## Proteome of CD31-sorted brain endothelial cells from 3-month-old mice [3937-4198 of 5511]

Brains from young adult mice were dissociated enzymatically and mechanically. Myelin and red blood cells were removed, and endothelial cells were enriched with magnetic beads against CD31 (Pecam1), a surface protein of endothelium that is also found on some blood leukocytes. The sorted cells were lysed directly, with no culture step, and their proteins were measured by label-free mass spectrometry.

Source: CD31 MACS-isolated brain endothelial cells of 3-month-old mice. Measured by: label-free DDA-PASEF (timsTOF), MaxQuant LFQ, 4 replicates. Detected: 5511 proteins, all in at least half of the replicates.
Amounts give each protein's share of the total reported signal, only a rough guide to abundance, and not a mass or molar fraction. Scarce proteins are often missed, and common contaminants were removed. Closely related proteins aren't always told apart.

3937. Crygn (Gamma-crystallin N) [Q8VHL5]: 26 ppm
3938. Tex264 (Testis-expressed protein 264 homolog) [E9Q137]: 26 ppm
3939. Prxl2b (Prostamide/prostaglandin F synthase) [Q9DB60]: 26 ppm
3940. Fuom (Fucose mutarotase) [Q8R2K1]: 26 ppm
3941. Wnk1 (Serine/threonine-protein kinase WNK1) [P83741]: 26 ppm
3942. Cog1 (Conserved oligomeric Golgi complex subunit 1) [Q9Z160]: 26 ppm
3943. Rbbp5 (Retinoblastoma-binding protein 5) [Q8BX09]: 26 ppm
3944. Osbpl2 (Oxysterol-binding protein-related protein 2) [Q8BX94]: 26 ppm
3945. Enpp5 (Ectonucleotide pyrophosphatase/phosphodiesterase family member 5) [Q9EQG7]: 26 ppm
3946. Mapk8ip3 (C-Jun-amino-terminal kinase-interacting protein 3) [Q9ESN9]: 26 ppm
3947. Znf830 (Zinc finger protein 830) [Q8R1N0]: 26 ppm
3948. Msrb3 (Methionine-R-sulfoxide reductase B3, mitochondrial) [Q8BU85]: 26 ppm
3949. Smarcd1 (SWI/SNF-related matrix-associated actin-dependent regulator of chromatin subfamily D member 1) [Q61466]: 26 ppm
3950. Rraga (Ras-related GTP-binding protein A) [Q80X95]: 26 ppm
3951. Cdc27 (Cell division cycle protein 27 homolog) [A2A6Q5]: 26 ppm, found in 3 of 4
3952. Gtpbp4 (GTP-binding protein 4) [Q99ME9]: 26 ppm
3953. Rhbdd1 (Rhomboid-related protein 4) [Q8BHC7]: 26 ppm
3954. Borcs6 (BLOC-1-related complex subunit 6) [Q9D6W8]: 26 ppm
3955. Bmx (Cytoplasmic tyrosine-protein kinase BMX) [P97504]: 26 ppm
3956. Stab1 (Stabilin-1) [Q8R4Y4]: 26 ppm
3957. Odr4 (Protein odr-4 homolog) [Q4PJX1]: 26 ppm
3958. Magi1 (Membrane-associated guanylate kinase, WW and PDZ domain-containing protein 1) [Q6RHR9]: 26 ppm
3959. Dnajc5 (DnaJ homolog subfamily C member 5) [P60904]: 26 ppm
3960. Metap1 (Methionine aminopeptidase 1) [Q8BP48]: 26 ppm
3961. Cnot3 (CCR4-NOT transcription complex subunit 3) [Q8K0V4]: 26 ppm
3962. Sash1 (SAM and SH3 domain-containing protein 1) [P59808]: 26 ppm
3963. Slc9a6 (Sodium/hydrogen exchanger 6) [A1L3P4]: 26 ppm
3964. Dtd2 (D-aminoacyl-tRNA deacylase 2) [Q8BHA3]: 26 ppm
3965. Plxna2 (Plexin-A2) [P70207]: 26 ppm
3966. Sec61a2 (Protein transport protein Sec61 subunit alpha isoform 2) [Q9JLR1]: 26 ppm
3967. Vps18 (Vacuolar protein sorting-associated protein 18 homolog) [Q8R307]: 26 ppm
3968. Kidins220 (Kinase D-interacting substrate of 220 kDa) [E9Q9B7]: 26 ppm
3969. Syvn1 (E3 ubiquitin-protein ligase synoviolin) [Q9DBY1]: 26 ppm
3970. Taf9b/Taf9 (Transcription initiation factor TFIID subunit 9B) [Q6NZA9]: 26 ppm, found in 3 of 4
3971. Ifit2 (Interferon-induced protein with tetratricopeptide repeats 2) [Q64112]: 26 ppm
3972. Pfdn1 (Prefoldin subunit 1) [Q9CWM4]: 26 ppm, found in 3 of 4
3973. Eipr1 (EARP and GARP complex-interacting protein 1) [Q8K0G5]: 26 ppm
3974. P2rx7 (P2X purinoceptor 7) [Q9Z1M0]: 26 ppm
3975. Hycc1 (Hyccin) [Q6P9N1]: 26 ppm
3976. Polr2h (DNA-directed RNA polymerases I, II, and III subunit RPABC3) [Q923G2]: 26 ppm
3977. Rasa1 (Ras GTPase-activating protein 1) [E9PYG6]: 26 ppm
3978. Gla (Alpha-galactosidase A) [P51569]: 26 ppm
3979. Tbl1x (F-box-like/WD repeat-containing protein TBL1X) [Q9QXE7]: 26 ppm
3980. Rptor (Regulatory-associated protein of mTOR) [Q8K4Q0]: 26 ppm
3981. Rybp (RING1 and YY1-binding protein) [Q8CCI5]: 26 ppm
3982. Mrpl47 (Large ribosomal subunit protein uL29m) [Q8K2Y7]: 26 ppm
3983. Nbas (Neuroblastoma amplified sequence) [E9Q411]: 26 ppm
3984. Wdr7 (WD repeat-containing protein 7) [Q920I9]: 26 ppm
3985. Stat6 (Signal transducer and transcription activator 6) [P52633]: 26 ppm
3986. Prorsd1 (Prolyl-tRNA synthetase associated domain-containing protein 1) [Q9D820]: 26 ppm
3987. Lsm14a (Protein LSM14 homolog A) [Q8K2F8]: 26 ppm
3988. Reck (Reversion-inducing cysteine-rich protein with Kazal motifs) [Q9Z0J1]: 26 ppm
3989. Smim20 (Small integral membrane protein 20) [D3Z7Q2]: 26 ppm
3990. Steep1 (STING ER exit protein) [Q8VDP2]: 26 ppm
3991. Kcnab2 (Voltage-gated potassium channel subunit beta-2) [P62482]: 25 ppm
3992. Ncbp2as2 (Ncbp2 antisense 2 (head to head)) [A0A0J9YTR2]: 25 ppm
3993. Prkcd (Protein kinase C delta type) [P28867]: 25 ppm
3994. Arfgef1 (Brefeldin A-inhibited guanine nucleotide-exchange protein 1) [G3X9K3]: 25 ppm
3995. Ppfibp2 (Liprin-beta-2) [O35711]: 25 ppm
3996. Tbc1d8b (TBC1 domain family member 8B) [A3KGB4]: 25 ppm
3997. Daam2 (Disheveled-associated activator of morphogenesis 2) [Q80U19]: 25 ppm
3998. Mms19 (MMS19 nucleotide excision repair protein homolog) [Q9D071]: 25 ppm
3999. Khnyn (Protein KHNYN) [Q80U38]: 25 ppm
4000. Hmgcs1 (Hydroxymethylglutaryl-CoA synthase, cytoplasmic) [Q8JZK9]: 25 ppm
4001. Ogfod3 (2-oxoglutarate and iron-dependent oxygenase domain-containing protein 3) [Q9D136]: 25 ppm
4002. Mink1 (Misshapen-like kinase 1) [Q9JM52]: 25 ppm
4003. Ttc33 (Tetratricopeptide repeat protein 33) [Q9D6K7]: 25 ppm, found in 3 of 4
4004. Zc3hc1 (Zinc finger C3HC-type protein 1) [Q80YV2]: 25 ppm
4005. Etnppl (Ethanolamine-phosphate phospho-lyase) [Q8BWU8]: 25 ppm
4006. Ppm1h (Protein phosphatase 1H) [Q3UYC0]: 25 ppm
4007. Nfxl1 (Nuclear transcription factor, X-box binding-like 1) [E9Q8I7]: 25 ppm
4008. Wdr6 (tRNA (34-2'-O)-methyltransferase regulator WDR6) [Q99ME2]: 25 ppm
4009. Hk3 (Hexokinase-3) [Q3TRM8]: 25 ppm, found in 3 of 4
4010. Peak1 (Inactive tyrosine-protein kinase PEAK1) [Q69Z38]: 25 ppm
4011. Itch (E3 ubiquitin-protein ligase Itchy) [Q8C863]: 25 ppm
4012. Man2b2 (Epididymis-specific alpha-mannosidase) [O54782]: 25 ppm
4013. Mrpl9 (Large ribosomal subunit protein bL9m) [Q99N94]: 25 ppm
4014. Fbxl20 (F-box/LRR-repeat protein 20) [Q9CZV8]: 25 ppm
4015. Gmppa (Mannose-1-phosphate guanylyltransferase regulatory subunit alpha) [Q922H4]: 25 ppm
4016. Pak1ip1 (p21-activated protein kinase-interacting protein 1) [Q9DCE5]: 25 ppm, found in 3 of 4
4017. Tor1a (Torsin-1A) [Q9ER39]: 25 ppm
4018. Lurap1 (Leucine rich adaptor protein 1) [Q9D6I9]: 25 ppm
4019. Mrps17 (Small ribosomal subunit protein uS17m) [Q9CQE3]: 25 ppm
4020. Tbcc (Tubulin-specific chaperone C) [Q8VCN9]: 25 ppm
4021. Mtmr1 (Phosphatidylinositol-3-phosphate phosphatase MTMR1) [Q9Z2C4]: 25 ppm
4022. Pkd2 (Polycystin-2) [O35245]: 25 ppm
4023. Rnf14 (E3 ubiquitin-protein ligase RNF14) [Q9JI90]: 25 ppm
4024. Epb41l1 (Band 4.1-like protein 1) [Q9Z2H5]: 25 ppm
4025. Rapgef2 (Rap guanine nucleotide exchange factor 2) [Q8CHG7]: 25 ppm
4026. Ccnk (Cyclin-K) [O88874]: 25 ppm
4027. Thoc7 (THO complex subunit 7 homolog) [Q7TMY4]: 25 ppm
4028. Parp14 (Protein mono-ADP-ribosyltransferase PARP14) [Q2EMV9]: 25 ppm
4029. Vldlr (Very low-density lipoprotein receptor) [P98156]: 25 ppm, found in 3 of 4
4030. Csnk1d (Casein kinase I isoform delta) [Q9DC28]: 25 ppm
4031. Scpep1 (Retinoid-inducible serine carboxypeptidase) [Q920A5]: 25 ppm
4032. Cadm1 (Cell adhesion molecule 1) [Q8R5M8]: 25 ppm
4033. Ube4b (Ubiquitin conjugation factor E4 B) [Q9ES00]: 25 ppm
4034. Pum3 (Pumilio homolog 3) [Q8BKS9]: 25 ppm
4035. Rbm15 (RNA-binding protein 15) [Q0VBL3]: 25 ppm
4036. Mrpl11 (Large ribosomal subunit protein uL11m) [Q9CQF0]: 25 ppm, found in 3 of 4
4037. Arhgef6 (Rho guanine nucleotide exchange factor 6) [Q8K4I3]: 25 ppm
4038. Pum2 (Pumilio homolog 2) [Q80U58]: 25 ppm
4039. Cep131 (Centrosomal protein of 131 kDa) [Q62036]: 25 ppm
4040. Slc12a6 (Solute carrier family 12 member 6) [Q924N4]: 25 ppm
4041. Ppt2 (Lysosomal thioesterase PPT2) [O35448]: 25 ppm
4042. Gdap1l1 (Ganglioside-induced differentiation-associated protein 1-like 1) [Q8VE33]: 25 ppm
4043. Bccip (BRCA2 and CDKN1A-interacting protein) [Q9CWI3]: 25 ppm
4044. Terf2 (Telomeric repeat-binding factor 2) [O35144]: 25 ppm
4045. Ndufaf1 (Complex I intermediate-associated protein 30, mitochondrial) [Q9CWX2]: 25 ppm
4046. Nacc1 (Nucleus accumbens-associated protein 1) [Q7TSZ8]: 25 ppm
4047. Man2a2 (Alpha-mannosidase 2x) [Q8BRK9]: 25 ppm
4048. Rab8b (Ras-related protein Rab-8B) [P61028]: 25 ppm, found in 3 of 4
4049. Hint3 (Adenosine 5'-monophosphoramidase HINT3) [Q9CPS6]: 25 ppm
4050. Lmf1 (Lipase maturation factor 1) [Q3U3R4]: 25 ppm
4051. Cers1 (Ceramide synthase 1) [P27545]: 25 ppm
4052. Rsph1 (Radial spoke head 1 homolog) [Q8VIG3]: 25 ppm
4053. Phldb2 (Pleckstrin homology-like domain family B member 2) [Q8K1N2]: 25 ppm
4054. Pld1 (Phospholipase D1) [Q9Z280]: 25 ppm
4055. Gfpt1 (Glutamine--fructose-6-phosphate aminotransferase [isomerizing] 1) [P47856]: 25 ppm
4056. Stard13 (StAR-related lipid transfer protein 13) [Q923Q2]: 25 ppm
4057. Otud4 (OTU domain-containing protein 4) [B2RRE7]: 25 ppm
4058. Grb10 (Growth factor receptor-bound protein 10) [Q60760]: 25 ppm
4059. Smarca4 (SWI/SNF-related matrix-associated actin-dependent regulator of chromatin subfamily A member 4) [Q3TKT4]: 25 ppm
4060. Akt1s1 (Proline-rich AKT1 substrate 1) [Q9D1F4]: 25 ppm
4061. Ptpn9 (Tyrosine-protein phosphatase non-receptor type 9) [O35239]: 24 ppm
4062. Get4 (Golgi to ER traffic protein 4 homolog) [Q9D1H7]: 24 ppm
4063. Hectd3 (E3 ubiquitin-protein ligase HECTD3) [Q3U487]: 24 ppm
4064. Coq5 (2-methoxy-6-polyprenyl-1,4-benzoquinol methylase, mitochondrial) [Q9CXI0]: 24 ppm
4065. Lama4 (Laminin subunit alpha-4) [P97927]: 24 ppm
4066. Rcor1 (REST corepressor 1) [Q8CFE3]: 24 ppm
4067. Btbd17 (BTB/POZ domain-containing protein 17) [Q9DB72]: 24 ppm
4068. Exosc9 (Exosome complex component RRP45) [Q9JHI7]: 24 ppm
4069. Armc8 (Armadillo repeat-containing protein 8) [Q9DBR3]: 24 ppm
4070. Dclk1 (Serine/threonine-protein kinase DCLK1) [Q9JLM8]: 24 ppm
4071. Eif2b2 (Translation initiation factor eIF2B subunit beta) [Q99LD9]: 24 ppm
4072. Naa30 (N-alpha-acetyltransferase 30) [Q8CES0]: 24 ppm
4073. Usp24 (Ubiquitin carboxyl-terminal hydrolase 24) [B1AY13]: 24 ppm
4074. Cmbl (Carboxymethylenebutenolidase homolog) [Q8R1G2]: 24 ppm
4075. Mbd3 (Methyl-CpG-binding domain protein 3) [Q9Z2D8]: 24 ppm
4076. Leo1 (RNA polymerase-associated protein LEO1) [Q5XJE5]: 24 ppm
4077. Elp2 (Elongator complex protein 2) [Q91WG4]: 24 ppm
4078. Mrpl24 (Large ribosomal subunit protein uL24m) [Q9CQ06]: 24 ppm
4079. Bag1 (BAG family molecular chaperone regulator 1) [Q60739]: 24 ppm
4080. Akap8l (A-kinase anchor protein 8-like) [Q9R0L7]: 24 ppm
4081. Slc16a4 (Monocarboxylate transporter 5) [Q8R0M8]: 24 ppm
4082. Borcs5 (BLOC-1-related complex subunit 5) [Q9D920]: 24 ppm
4083. Smad3/Smad2/Smad9 (Mothers against decapentaplegic homolog 3) [Q8BUN5]: 24 ppm
4084. Fbxo38 (F-box only protein 38) [Q8BMI0]: 24 ppm
4085. Eif2b3 (Translation initiation factor eIF2B subunit gamma) [B1AUN2]: 24 ppm
4086. Ift56 (Intraflagellar transport protein 56) [Q8BS45]: 24 ppm, found in 3 of 4
4087. Parl (Presenilin-associated rhomboid-like protein, mitochondrial) [Q5XJY4]: 24 ppm
4088. Dctn5 (Dynactin subunit 5) [Q9QZB9]: 24 ppm
4089. D17h6s53e (Uncharacterized protein C6orf47 homolog) [Q9Z1R4]: 24 ppm
4090. Mrgbp (MRG/MORF4L-binding protein) [Q9DAT2]: 24 ppm
4091. Mrps14 (Small ribosomal subunit protein uS14m) [Q9CR88]: 24 ppm
4092. Bcl7b/Bcl7a (B-cell CLL/lymphoma 7 protein family member B) [Q921K9]: 24 ppm, found in 3 of 4
4093. Carmil1 (F-actin-uncapping protein LRRC16A) [Q6EDY6]: 24 ppm
4094. Dgat1 (Diacylglycerol O-acyltransferase 1) [Q9Z2A7]: 24 ppm
4095. Mrpl21 (Large ribosomal subunit protein bL21m) [Q9D1N9]: 24 ppm
4096. Rgl2 (Ral guanine nucleotide dissociation stimulator-like 2) [Q61193]: 24 ppm
4097. Zhx3 (Zinc fingers and homeoboxes protein 3) [Q8C0Q2]: 24 ppm
4098. Oxnad1 (Oxidoreductase NAD-binding domain-containing protein 1) [Q8VE38]: 24 ppm
4099. Yif1b (Protein YIF1B) [Q9CX30]: 24 ppm
4100. Acaca (Acetyl-CoA carboxylase 1) [Q5SWU9]: 24 ppm
4101. Cdk9 (Cyclin-dependent kinase 9) [Q99J95]: 24 ppm, found in 3 of 4
4102. Plaat3 (Phospholipase A and acyltransferase 3) [Q8R3U1]: 24 ppm
4103. Mvb12b (Multivesicular body subunit 12B) [Q6KAU4]: 24 ppm, found in 3 of 4
4104. Bcas3 (BCAS3 microtubule associated cell migration factor) [Q8CCN5]: 24 ppm
4105. Ilkap (Integrin-linked kinase-associated serine/threonine phosphatase 2C) [Q8R0F6]: 24 ppm
4106. Tex10 (Testis-expressed protein 10) [Q3URQ0]: 24 ppm
4107. Ints9 (Integrator complex subunit 9) [Q8K114]: 24 ppm
4108. Gng3 (Guanine nucleotide-binding protein G(I)/G(S)/G(O) subunit gamma-3) [P63216]: 24 ppm
4109. Slc33a1 (Acetyl-coenzyme A transporter 1) [Q99J27]: 24 ppm
4110. Vezf1 (Vascular endothelial zinc finger 1) [Q5SXC4]: 24 ppm
4111. Samd9l (Sterile alpha motif domain-containing protein 9-like) [Q69Z37]: 24 ppm
4112. Pacs2 (Phosphofurin acidic cluster sorting protein 2) [Q3V3Q7]: 24 ppm
4113. Nf1 (Neurofibromin) [Q04690]: 24 ppm
4114. Mrpl10 (Large ribosomal subunit protein uL10m) [Q3TBW2]: 24 ppm
4115. Tle1/Tle4 (Transducin-like enhancer protein 1) [Q62440]: 24 ppm
4116. Pelo (Protein pelota homolog) [Q80X73]: 24 ppm, found in 3 of 4
4117. Map1a (Microtubule-associated protein 1A) [Q9QYR6]: 23 ppm
4118. Fyn (Tyrosine-protein kinase Fyn) [P39688]: 23 ppm
4119. Llgl2 (LLGL scribble cell polarity complex component 2) [Q3TJ91]: 23 ppm
4120. Spryd7 (SPRY domain-containing protein 7) [Q3TFQ1]: 23 ppm
4121. Diaph2 (Protein diaphanous homolog 2) [O70566]: 23 ppm
4122. Hexim1 (Protein HEXIM1) [Q8R409]: 23 ppm
4123. Mcrip1 (Mapk-regulated corepressor-interacting protein 1) [Q3UGS4]: 23 ppm
4124. Nop2 (28S rRNA (cytosine-C(5))-methyltransferase) [Q922K7]: 23 ppm
4125. Retreg2 (Reticulophagy regulator 2) [Q6NS82]: 23 ppm, found in 3 of 4
4126. Pitpnm2 (Membrane-associated phosphatidylinositol transfer protein 2) [Q6ZPQ6]: 23 ppm
4127. Alkbh5 (RNA demethylase ALKBH5) [Q3TSG4]: 23 ppm
4128. Ncbp3 (Nuclear cap-binding protein subunit 3) [Q8BZR9]: 23 ppm
4129. Pxk (PX domain-containing protein kinase-like protein) [Q8BX57]: 23 ppm
4130. Nfic (Nuclear factor 1 C-type) [P70255]: 23 ppm
4131. Ythdc1 (YTH domain-containing protein 1) [E9Q5K9]: 23 ppm, found in 2 of 4
4132. Mfsd10 (Major facilitator superfamily domain-containing protein 10) [Q9D2V8]: 23 ppm, found in 2 of 4
4133. Adap1 (ArfGAP with dual PH domains 1) [E9PY16]: 23 ppm, found in 3 of 4
4134. Mettl3 (N(6)-adenosine-methyltransferase catalytic subunit METTL3) [Q8C3P7]: 23 ppm, found in 3 of 4
4135. Wdr12 (Ribosome biogenesis protein WDR12) [Q9JJA4]: 23 ppm
4136. Lcmt1 (Leucine carboxyl methyltransferase 1) [A0A0U1RNF2]: 23 ppm
4137. Commd1 (COMM domain-containing protein 1) [Q8K4M5]: 23 ppm
4138. Fas (Tumor necrosis factor receptor superfamily member 6) [P25446]: 23 ppm
4139. Wdr11 (WD repeat-containing protein 11) [Q8K1X1]: 23 ppm
4140. Atg4b (Cysteine protease ATG4B) [Q8BGE6]: 23 ppm
4141. Ubr5 (E3 ubiquitin-protein ligase UBR5) [Q80TP3]: 23 ppm
4142. Ciao2b (Cytosolic iron-sulfur assembly component 2B) [Q9D187]: 23 ppm
4143. Cpsf4 (Cleavage and polyadenylation specificity factor subunit 4) [Q8BQZ5]: 23 ppm
4144. Mrpl53 (Large ribosomal subunit protein mL53) [Q9D1H8]: 23 ppm
4145. Carm1 (Histone-arginine methyltransferase CARM1) [Q9WVG6]: 23 ppm
4146. Nme7 (Nucleoside diphosphate kinase homolog 7) [Q9QXL8]: 23 ppm
4147. Tmem168 (Transmembrane protein 168) [Q91VX9]: 23 ppm
4148. Lef1/Tcf7l2 (Lymphoid enhancer-binding factor 1) [P27782]: 23 ppm
4149. Otud7b (OTU domain-containing protein 7B) [B2RUR8]: 23 ppm
4150. Necap1 (Adaptin ear-binding coat-associated protein 1) [Q9CR95]: 23 ppm
4151. Nck2 (Cytoplasmic protein NCK2) [O55033]: 23 ppm
4152. Morc3 (MORC family CW-type zinc finger protein 3) [F7BJB9]: 23 ppm
4153. Poglut2 (Protein O-glucosyltransferase 2) [Q9JHP7]: 23 ppm
4154. Rdh12 (Retinol dehydrogenase 12) [Q8BYK4]: 23 ppm, found in 3 of 4
4155. Fam210a (Protein FAM210A) [Q8BGY7]: 23 ppm, found in 3 of 4
4156. Upf3b (UPF3 regulator of nonsense transcripts homolog B (yeast)) [Q3ULL6]: 23 ppm
4157. Vps37a (Vacuolar protein sorting-associated protein 37A) [Q8CHS8]: 23 ppm
4158. Mapt (Microtubule-associated protein tau) [P10637]: 23 ppm
4159. Nagk (N-acetyl-D-glucosamine kinase) [Q9QZ08]: 23 ppm
4160. Gda (Guanine deaminase) [Q9R111]: 23 ppm
4161. Itpk1 (Inositol-tetrakisphosphate 1-kinase) [Q8BYN3]: 23 ppm
4162. Alox5 (Polyunsaturated fatty acid 5-lipoxygenase) [P48999]: 23 ppm
4163. Rdh13 (Retinol dehydrogenase 13) [Q8CEE7]: 23 ppm
4164. Ints2 (Integrator complex subunit 2) [Q80UK8]: 23 ppm, found in 3 of 4
4165. Lmbrd2 (G-protein coupled receptor-associated protein LMBRD2) [Q8C561]: 23 ppm
4166. Ncam1 (Neural cell adhesion molecule 1) [P13595]: 23 ppm
4167. Gca (Grancalcin) [Q8VC88]: 23 ppm
4168. Ube2j1 (Ubiquitin-conjugating enzyme E2 J1) [Q9JJZ4]: 23 ppm, found in 3 of 4
4169. Rasgrp2 (RAS guanyl-releasing protein 2) [Q9QUG9]: 23 ppm
4170. Inpp4a (Inositol polyphosphate-4-phosphatase type I A) [Q9EPW0]: 22 ppm
4171. Edil3 (EGF-like repeat and discoidin I-like domain-containing protein 3) [O35474]: 22 ppm, found in 3 of 4
4172. Ahsg (Alpha-2-HS-glycoprotein) [P29699]: 22 ppm
4173. Elac2 (Zinc phosphodiesterase ELAC protein 2) [Q80Y81]: 22 ppm
4174. Man1b1 (Endoplasmic reticulum mannosyl-oligosaccharide 1,2-alpha-mannosidase) [A2AJ15]: 22 ppm
4175. Gabarapl2 (Gamma-aminobutyric acid receptor-associated protein-like 2) [P60521]: 22 ppm
4176. Txlna (Alpha-taxilin) [Q6PAM1]: 22 ppm
4177. Osbpl11 (Oxysterol-binding protein-related protein 11) [Q8CI95]: 22 ppm
4178. Tut1 (Speckle targeted PIP5K1A-regulated poly(A) polymerase) [Q8R3F9]: 22 ppm
4179. Wwc2 (Protein WWC2) [Q6NXJ0]: 22 ppm, found in 3 of 4
4180. Cant1 (Soluble calcium-activated nucleotidase 1) [Q8VCF1]: 22 ppm
4181. Mtmr9 (Myotubularin-related protein 9) [Q9Z2D0]: 22 ppm
4182. Ctc1 (CST complex subunit CTC1) [Q5SUQ9]: 22 ppm
4183. Phkb (Phosphorylase b kinase regulatory subunit beta) [Q7TSH2]: 22 ppm
4184. Vezt (Vezatin) [Q3ZK22]: 22 ppm, found in 3 of 4
4185. Cpne2 (Copine-2) [P59108]: 22 ppm
4186. Grb14 (Growth factor receptor-bound protein 14) [Q9JLM9]: 22 ppm
4187. Aktip (AKT-interacting protein) [Q64362]: 22 ppm
4188. Paqr8 (Membrane progestin receptor beta) [Q80ZE5]: 22 ppm, found in 3 of 4
4189. Tmem222 (Transmembrane protein 222) [Q8BVA2]: 22 ppm, found in 3 of 4
4190. Gtf2f2 (General transcription factor IIF subunit 2) [Q8R0A0]: 22 ppm
4191. Shfl (Shiftless antiviral inhibitor of ribosomal frameshifting protein homolog) [Q8CAK3]: 22 ppm
4192. Mrps26 (Small ribosomal subunit protein mS26) [Q80ZS3]: 22 ppm, found in 3 of 4
4193. Ikbkb (Inhibitor of nuclear factor kappa-B kinase subunit beta) [O88351]: 22 ppm
4194. Anapc1 (Anaphase-promoting complex subunit 1) [P53995]: 22 ppm
4195. Skic3 (Superkiller complex protein 3) [F8VPK0]: 22 ppm
4196. Igsf8 (Immunoglobulin superfamily member 8) [Q8R366]: 22 ppm
4197. Znfx1 (NFX1-type zinc finger-containing protein 1) [Q8R151]: 22 ppm
4198. Ptdss2 (Phosphatidylserine synthase 2) [Q9Z1X2]: 22 ppm, found in 3 of 4